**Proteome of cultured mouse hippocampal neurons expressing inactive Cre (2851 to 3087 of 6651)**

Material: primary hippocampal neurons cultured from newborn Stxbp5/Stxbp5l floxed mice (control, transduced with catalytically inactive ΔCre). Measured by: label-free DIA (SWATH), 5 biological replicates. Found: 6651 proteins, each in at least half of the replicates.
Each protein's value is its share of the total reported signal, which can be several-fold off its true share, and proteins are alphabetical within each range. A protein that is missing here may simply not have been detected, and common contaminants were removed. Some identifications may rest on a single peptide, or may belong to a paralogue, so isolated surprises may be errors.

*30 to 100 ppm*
{"gene": "2010300C02Rik", "name": "DUF4592 domain-containing protein"}
{"gene": "Aaas", "name": "Aladin"}
{"gene": "Abca3", "name": "Phospholipid-transporting ATPase ABCA3"}
{"gene": "Ablim2", "name": "Actin-binding LIM protein 2"}
{"gene": "Adgrg1", "name": "Adhesion G-protein coupled receptor G1"}
{"gene": "Afap1l2", "name": "Actin filament-associated protein 1-like 2"}
{"gene": "Agap1", "name": "Arf-GAP with GTPase, ANK repeat and PH domain-containing protein 1"}
{"gene": "Ago3/Ago2/Ago1", "name": "Protein argonaute-3"}
{"gene": "Agps", "name": "Alkyldihydroxyacetonephosphate synthase, peroxisomal"}
{"gene": "Ahsa2", "name": "Activator of 90 kDa heat shock protein ATPase homolog 2"}
{"gene": "Aldh3b1", "name": "Aldehyde dehydrogenase family 3 member B1"}
{"gene": "Als2", "name": "Alsin"}
{"gene": "Anapc2", "name": "Anaphase-promoting complex subunit 2"}
{"gene": "Ankrd46", "name": "Ankyrin repeat domain-containing protein 46"}
{"gene": "Ano10", "name": "Anoctamin-10"}
{"gene": "Arfgap1", "name": "ADP-ribosylation factor GTPase-activating protein 1"}
{"gene": "Arfgap2", "name": "ADP-ribosylation factor GTPase-activating protein 2"}
{"gene": "Arhgap21", "name": "Rho GTPase-activating protein 21"}
{"gene": "Arih1", "name": "E3 ubiquitin-protein ligase ARIH1"}
{"gene": "Arl2bp", "name": "ADP-ribosylation factor-like protein 2-binding protein"}
{"gene": "Arsa", "name": "Arylsulfatase A"}
{"gene": "Asap1", "name": "Arf-GAP with SH3 domain, ANK repeat and PH domain-containing protein 1"}
{"gene": "Aspscr1", "name": "Tether containing UBX domain for GLUT4"}
{"gene": "Atp6v0c", "name": "V-type proton ATPase 16 kDa proteolipid subunit c"}
{"gene": "Atraid", "name": "All-trans retinoic acid-induced differentiation factor"}
{"gene": "Atxn7l3b", "name": "Ataxin-7-like protein 3B"}
{"gene": "Bace1", "name": "Beta-secretase 1"}
{"gene": "Bckdhb", "name": "2-oxoisovalerate dehydrogenase subunit beta, mitochondrial"}
{"gene": "Bcs1l", "name": "Mitochondrial chaperone BCS1"}
{"gene": "Bnip2/Atcay", "name": "BCL2/adenovirus E1B 19 kDa protein-interacting protein 2"}
{"gene": "Bri3bp", "name": "BRI3-binding protein"}
{"gene": "Brinp1", "name": "BMP/retinoic acid-inducible neural-specific protein 1"}
{"gene": "Cacng8", "name": "Voltage-dependent calcium channel gamma-8 subunit"}
{"gene": "Cad", "name": "Multifunctional protein CAD"}
{"gene": "Camkk2", "name": "Calcium/calmodulin-dependent protein kinase kinase 2"}
{"gene": "Camsap2", "name": "Calmodulin-regulated spectrin-associated protein 2"}
{"gene": "Capg", "name": "Macrophage-capping protein"}
{"gene": "Ccdc47", "name": "PAT complex subunit CCDC47"}
{"gene": "Cds1", "name": "Phosphatidate cytidylyltransferase 1"}
{"gene": "Cdv3", "name": "Protein CDV3"}
{"gene": "Cfdp1", "name": "Craniofacial development protein 1"}
{"gene": "Chd5/Chd4", "name": "Chromodomain-helicase-DNA-binding protein 5"}
{"gene": "Chm", "name": "Rab proteins geranylgeranyltransferase component A 1"}
{"gene": "Chmp3", "name": "Charged multivesicular body protein 3"}
{"gene": "Ciao1", "name": "Probable cytosolic iron-sulfur protein assembly protein CIAO1"}
{"gene": "Cisd2", "name": "CDGSH iron-sulfur domain-containing protein 2"}
{"gene": "Clmn", "name": "Calmin"}
{"gene": "Clpx", "name": "ATP-dependent clpX-like chaperone, mitochondrial"}
{"gene": "Clvs2/Clvs1", "name": "Clavesin-2"}
{"gene": "Cmip", "name": "C-Maf-inducing protein"}
{"gene": "Cntnap2", "name": "Contactin-associated protein-like 2"}
{"gene": "Colgalt1", "name": "Procollagen galactosyltransferase 1"}
{"gene": "Comt", "name": "Catechol O-methyltransferase"}
{"gene": "Coq6", "name": "Ubiquinone biosynthesis monooxygenase COQ6, mitochondrial"}
{"gene": "Cox6b1", "name": "Cytochrome c oxidase subunit 6B1"}
{"gene": "Cpt1c", "name": "Palmitoyl thioesterase CPT1C"}
{"gene": "Crb2", "name": "Protein crumbs homolog 2"}
{"gene": "Cybrd1", "name": "Plasma membrane ascorbate-dependent reductase CYBRD1"}
{"gene": "Dcaf5", "name": "DDB1- and CUL4-associated factor 5"}
{"gene": "Ddx23", "name": "DEAD (Asp-Glu-Ala-Asp) box polypeptide 23"}
{"gene": "Dek", "name": "Protein DEK"}
{"gene": "Dhrs13", "name": "Dehydrogenase/reductase SDR family member 13"}
{"gene": "Dhrs4", "name": "Dehydrogenase/reductase SDR family member 4"}
{"gene": "Dhx30", "name": "ATP-dependent RNA helicase DHX30"}
{"gene": "Dnajc24", "name": "DnaJ homolog subfamily C member 24"}
{"gene": "Dnajc8", "name": "DnaJ homolog subfamily C member 8"}
{"gene": "Dnmt3a", "name": "DNA (cytosine-5)-methyltransferase 3A"}
{"gene": "Dock1", "name": "Dedicator of cytokinesis protein 1"}
{"gene": "Drap1", "name": "Dr1-associated corepressor"}
{"gene": "Dtd2", "name": "D-aminoacyl-tRNA deacylase 2"}
{"gene": "Dym", "name": "Dymeclin"}
{"gene": "Dync2i2", "name": "Cytoplasmic dynein 2 intermediate chain 2"}
{"gene": "Erap1", "name": "Endoplasmic reticulum aminopeptidase 1"}
{"gene": "Ergic3", "name": "Endoplasmic reticulum-Golgi intermediate compartment protein 3"}
{"gene": "Erlec1", "name": "Endoplasmic reticulum lectin 1"}
{"gene": "Ero1a", "name": "ERO1-like protein alpha"}
{"gene": "Evl", "name": "Ena/VASP-like protein"}
{"gene": "Exoc6", "name": "Exocyst complex component 6"}
{"gene": "Faf1", "name": "FAS-associated factor 1"}
{"gene": "Fdxr", "name": "NADPH:adrenodoxin oxidoreductase, mitochondrial"}
{"gene": "Fgf12", "name": "Fibroblast growth factor 12"}
{"gene": "Fn3krp", "name": "Ketosamine-3-kinase"}
{"gene": "Fnta", "name": "Protein farnesyltransferase/geranylgeranyltransferase type-1 subunit alpha"}
{"gene": "Fut8", "name": "Alpha-(1,6)-fucosyltransferase"}
{"gene": "Gak", "name": "Cyclin-G-associated kinase"}
{"gene": "Gbe1", "name": "1,4-alpha-glucan-branching enzyme"}
{"gene": "Gbf1", "name": "Golgi-specific brefeldin A-resistance guanine nucleotide exchange factor 1"}
{"gene": "Gcdh", "name": "Glutaryl-CoA dehydrogenase, mitochondrial"}
{"gene": "Gcsh", "name": "Glycine cleavage system H protein, mitochondrial"}
{"gene": "Gdap2", "name": "Ganglioside-induced differentiation-associated protein 2"}
{"gene": "Gemin5", "name": "Gem-associated protein 5"}
{"gene": "Glipr2", "name": "Golgi-associated plant pathogenesis-related protein 1"}
{"gene": "Gmds", "name": "GDP-mannose 4,6 dehydratase"}
{"gene": "Gmppa", "name": "Mannose-1-phosphate guanylyltransferase regulatory subunit alpha"}
{"gene": "Gnai3", "name": "Guanine nucleotide-binding protein G(i) subunit alpha-3"}
{"gene": "Grin2b", "name": "Glutamate receptor ionotropic, NMDA 2B"}
{"gene": "Gstm7", "name": "Glutathione S-transferase Mu 7"}
{"gene": "Gulp1", "name": "PTB domain-containing engulfment adapter protein 1"}
{"gene": "H2-L/H2-Q10/H2-K1/…", "name": "H-2 class I histocompatibility antigen, alpha chain"}
{"gene": "Haghl", "name": "Hydroxyacylglutathione hydrolase-like protein"}
{"gene": "Hddc2", "name": "5'-deoxynucleotidase HDDC2"}
{"gene": "Heatr5b", "name": "HEAT repeat-containing protein 5B"}
{"gene": "Hid1", "name": "Protein HID1"}
{"gene": "Hint3", "name": "Adenosine 5'-monophosphoramidase HINT3"}
{"gene": "Itfg1", "name": "T-cell immunomodulatory protein"}
{"gene": "Kalrn", "name": "Kalirin"}
{"gene": "Kct2", "name": "Keratinocyte-associated transmembrane protein 2"}
{"gene": "Kdsr", "name": "3-ketodihydrosphingosine reductase"}
{"gene": "Kidins220", "name": "ANK_REP_REGION domain-containing protein"}
{"gene": "Kif3c/Kif3b", "name": "Kinesin-like protein KIF3C"}
{"gene": "Kifbp", "name": "KIF-binding protein"}
{"gene": "Lactb", "name": "Serine beta-lactamase-like protein LACTB, mitochondrial"}
{"gene": "Large1", "name": "Xylosyl- and glucuronyltransferase LARGE1"}
{"gene": "Ldah", "name": "Lipid droplet-associated hydrolase"}
{"gene": "Lhpp", "name": "Phospholysine phosphohistidine inorganic pyrophosphate phosphatase"}
{"gene": "Lmbrd1", "name": "Lysosomal cobalamin transport escort protein LMBD1"}
{"gene": "Lrch2", "name": "Leucine-rich repeat and calponin homology domain-containing protein 2"}
{"gene": "Lrfn4", "name": "Leucine-rich repeat and fibronectin type-III domain-containing protein 4"}
{"gene": "Lrrc7", "name": "Leucine-rich repeat-containing protein 7"}
{"gene": "Magt1", "name": "Dolichyl-diphosphooligosaccharide--protein glycosyltransferase subunit MAGT1"}
{"gene": "Man2a1", "name": "Alpha-mannosidase 2"}
{"gene": "Man2b2", "name": "Epididymis-specific alpha-mannosidase"}
{"gene": "Man2c1", "name": "Alpha-mannosidase 2C1"}
{"gene": "Manf", "name": "Mesencephalic astrocyte-derived neurotrophic factor"}
{"gene": "Mcm7", "name": "DNA replication licensing factor MCM7"}
{"gene": "Metap1", "name": "Methionine aminopeptidase 1"}
{"gene": "Micu3", "name": "Calcium uptake protein 3, mitochondrial"}
{"gene": "Mrpl11", "name": "Large ribosomal subunit protein uL11m"}
{"gene": "Mrpl18", "name": "Large ribosomal subunit protein uL18m"}
{"gene": "Mrpl28", "name": "Large ribosomal subunit protein bL28m"}
{"gene": "Mrpl37", "name": "Large ribosomal subunit protein mL37"}
{"gene": "Mrpl43", "name": "Large ribosomal subunit protein mL43"}
{"gene": "Mrps30", "name": "Large ribosomal subunit protein mL65"}
{"gene": "Mtor", "name": "Serine/threonine-protein kinase mTOR"}
{"gene": "Myl9", "name": "Myosin regulatory light polypeptide 9"}
{"gene": "Nrbp1", "name": "Nuclear receptor-binding protein"}
{"gene": "Nsun2", "name": "RNA cytosine C(5)-methyltransferase NSUN2"}
{"gene": "Nwd2", "name": "NACHT and WD repeat domain-containing protein 2"}
{"gene": "Ocrl", "name": "Inositol polyphosphate 5-phosphatase OCRL"}
{"gene": "Osbpl6", "name": "Oxysterol-binding protein-related protein 6"}
{"gene": "Ostf1", "name": "Osteoclast-stimulating factor 1"}
{"gene": "Pcdhga4", "name": "Protocadherin gamma-A4"}
{"gene": "Pcdhgc3", "name": "Protocadherin gamma C3"}
{"gene": "Pced1b", "name": "PC-esterase domain-containing protein 1B"}
{"gene": "Pdcl", "name": "Phosducin-like protein"}
{"gene": "Pdcl3", "name": "Phosducin-like protein 3"}
{"gene": "Pde1b", "name": "Dual specificity calcium/calmodulin-dependent 3',5'-cyclic nucleotide phosphodiesterase 1B"}
{"gene": "Pelp1", "name": "Proline-, glutamic acid- and leucine-rich protein 1"}
{"gene": "Pick1", "name": "PRKCA-binding protein"}
{"gene": "Pik3r4", "name": "Phosphoinositide 3-kinase regulatory subunit 4"}
{"gene": "Plcd1", "name": "1-phosphatidylinositol 4,5-bisphosphate phosphodiesterase delta-1"}
{"gene": "Plin3", "name": "Perilipin-3"}
{"gene": "Plppr1", "name": "Phospholipid phosphatase-related protein type 1"}
{"gene": "Ppig", "name": "Peptidyl-prolyl cis-trans isomerase G"}
{"gene": "Ppih", "name": "Peptidyl-prolyl cis-trans isomerase H"}
{"gene": "Ppm1l", "name": "Protein phosphatase 1L"}
{"gene": "Ppp4r1", "name": "Serine/threonine-protein phosphatase 4 regulatory subunit 1"}
{"gene": "Pqbp1", "name": "Polyglutamine-binding protein 1"}
{"gene": "Prelp", "name": "Prolargin"}
{"gene": "Prkaa2", "name": "5'-AMP-activated protein kinase catalytic subunit alpha-2"}
{"gene": "Prom1", "name": "Prominin-1"}
{"gene": "Prpf31", "name": "U4/U6 small nuclear ribonucleoprotein Prp31"}
{"gene": "Prpf40a", "name": "Pre-mRNA-processing factor 40 homolog A"}
{"gene": "Ptprj", "name": "Receptor-type tyrosine-protein phosphatase eta"}
{"gene": "Rab33a", "name": "Ras-related protein Rab-33A"}
{"gene": "Ralgapb", "name": "Ral GTPase-activating protein subunit beta"}
{"gene": "Ranbp9", "name": "Ran-binding protein 9"}
{"gene": "Rapgef1", "name": "Rap guanine nucleotide exchange factor (GEF) 1"}
{"gene": "Rasa2", "name": "Ras GTPase-activating protein 2"}
{"gene": "Rbbp7", "name": "Histone-binding protein RBBP7"}
{"gene": "Rbm12", "name": "RNA-binding protein 12"}
{"gene": "Rlbp1", "name": "Retinaldehyde-binding protein 1"}
{"gene": "Rmdn3", "name": "Regulator of microtubule dynamics protein 3"}
{"gene": "Rnaset2a/Rnaset2b", "name": "Ribonuclease T2-A"}
{"gene": "Sec11c", "name": "Signal peptidase complex catalytic subunit SEC11C"}
{"gene": "Septin4", "name": "Septin-4"}
{"gene": "Sf3a2", "name": "Splicing factor 3A subunit 2"}
{"gene": "Sh2d4a", "name": "SH2 domain-containing protein 4A"}
{"gene": "Sh3pxd2b", "name": "SH3 and PX domain-containing protein 2B"}
{"gene": "Shisa6", "name": "Protein shisa-6"}
{"gene": "Shmt1", "name": "Serine hydroxymethyltransferase, cytosolic"}
{"gene": "Siae", "name": "Sialate O-acetylesterase"}
{"gene": "Sipa1l1", "name": "Signal-induced proliferation-associated 1-like protein 1"}
{"gene": "Slc12a4", "name": "Solute carrier family 12 member 4"}
{"gene": "Slc25a10", "name": "Mitochondrial dicarboxylate carrier"}
{"gene": "Slc25a23", "name": "Mitochondrial adenyl nucleotide antiporter SLC25A23"}
{"gene": "Slc4a10", "name": "Sodium-driven chloride bicarbonate exchanger"}
{"gene": "Slc4a7", "name": "Sodium bicarbonate cotransporter 3"}
{"gene": "Slc5a3", "name": "Sodium/myo-inositol cotransporter"}
{"gene": "Slc7a14", "name": "Solute carrier family 7 member 14"}
{"gene": "Slit3", "name": "Slit homolog 3 protein"}
{"gene": "Slk", "name": "STE20-like serine/threonine-protein kinase"}
{"gene": "Smarca1/Smarca5", "name": "SWI/SNF-related matrix-associated actin-dependent regulator of chromatin subfamily A member 1"}
{"gene": "Smarcc2", "name": "SWI/SNF complex subunit SMARCC2"}
{"gene": "Smpdl3a", "name": "Cyclic GMP-AMP phosphodiesterase SMPDL3A"}
{"gene": "Snw1", "name": "SNW domain-containing protein 1"}
{"gene": "Spock1", "name": "Testican-1"}
{"gene": "Srrt", "name": "Serrate RNA effector molecule homolog"}
{"gene": "Srsf11", "name": "RRM domain-containing protein"}
{"gene": "Stxbp3", "name": "Syntaxin-binding protein 3"}
{"gene": "Sumo1", "name": "Small ubiquitin-related modifier 1"}
{"gene": "Supt16h", "name": "FACT complex subunit SPT16"}
{"gene": "Taok2", "name": "Serine/threonine-protein kinase TAO2"}
{"gene": "Tars2", "name": "Threonine--tRNA ligase, mitochondrial"}
{"gene": "Tbc1d13", "name": "TBC1 domain family member 13"}
{"gene": "Tbc1d15", "name": "TBC1 domain family member 15"}
{"gene": "Tbc1d24", "name": "TBC1 domain family member 24"}
{"gene": "Tceal5/Tceal3", "name": "Transcription elongation factor A protein-like 5"}
{"gene": "Tenm2", "name": "Teneurin-2"}
{"gene": "Tgfbrap1", "name": "Transforming growth factor-beta receptor-associated protein 1"}
{"gene": "Thoc2", "name": "THO complex subunit 2"}
{"gene": "Timm29", "name": "Mitochondrial import inner membrane translocase subunit Tim29"}
{"gene": "Timp3", "name": "Metalloproteinase inhibitor 3"}
{"gene": "Tmbim6", "name": "Bax inhibitor 1"}
{"gene": "Tmeff2", "name": "Tomoregulin-2"}
{"gene": "Tmem109", "name": "Voltage-gated monoatomic cation channel TMEM109"}
{"gene": "Tra2b", "name": "Transformer-2 protein homolog beta"}
{"gene": "Trafd1", "name": "TRAF-type zinc finger domain-containing protein 1"}
{"gene": "Trappc10", "name": "Trafficking protein particle complex subunit 10"}
{"gene": "Ttc3", "name": "E3 ubiquitin-protein ligase TTC3"}
{"gene": "Uap1", "name": "UDP-N-acetylhexosamine pyrophosphorylase"}
{"gene": "Ube2d1", "name": "Ubiquitin-conjugating enzyme E2 D1"}
{"gene": "Ubxn1", "name": "UBX domain-containing protein 1"}
{"gene": "Usp11", "name": "Ubiquitin carboxyl-terminal hydrolase 11"}
{"gene": "Vcpip1", "name": "Deubiquitinating protein VCPIP1"}
{"gene": "Wdr35", "name": "WD repeat-containing protein 35"}
{"gene": "Wdr91", "name": "WD repeat-containing protein 91"}
{"gene": "Wfs1", "name": "Wolframin"}
{"gene": "Wipf3", "name": "WAS/WASL-interacting protein family member 3"}
{"gene": "Wnk2", "name": "Serine/threonine-protein kinase WNK2"}
{"gene": "Yes1", "name": "Tyrosine-protein kinase Yes"}
{"gene": "Yipf3", "name": "Protein YIPF3"}
{"gene": "Zc3h14", "name": "Zinc finger CCCH domain-containing protein 14"}
{"gene": "Zc3h15", "name": "Zinc finger CCCH domain-containing protein 15"}
{"gene": "Zc3h7b", "name": "Zinc finger CCCH type-containing 7B"}
{"gene": "Zfr", "name": "Zinc finger RNA-binding protein"}
{"gene": "Znf326", "name": "DBIRD complex subunit ZNF326"}